== Zymogen granule protein 16 (ZG16), Canis lupus ==

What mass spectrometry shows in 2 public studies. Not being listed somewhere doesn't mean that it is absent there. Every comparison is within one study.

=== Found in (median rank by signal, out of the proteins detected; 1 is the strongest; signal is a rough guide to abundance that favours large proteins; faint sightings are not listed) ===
palaeofaeces; rank 1 of 33 (1 study)

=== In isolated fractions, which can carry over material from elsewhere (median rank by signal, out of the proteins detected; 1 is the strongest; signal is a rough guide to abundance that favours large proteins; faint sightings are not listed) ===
ileum, mucus; rank 26 of 3100 (1 study)
distal colon, mucus; rank 36 of 3600 (1 study)
cecum, mucus; rank 48 of 2700 (1 study)
proximal colon, mucus; rank 52 of 3200 (1 study)
jejunum, mucus; rank 120 of 3500 (1 study)
duodenum, mucus; rank 210 of 3300 (1 study)